**APZ42_019399 – Protein disulfide-isomerase in Daphnia magna**

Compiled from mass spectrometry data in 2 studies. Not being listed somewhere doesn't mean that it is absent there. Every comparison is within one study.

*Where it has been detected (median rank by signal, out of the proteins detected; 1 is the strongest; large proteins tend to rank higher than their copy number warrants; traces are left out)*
- whole body	#270 of 4400 (1 study)
- gut	#300 of 5000 (1 study)
- whole organism	#300 of 2300 (1 study)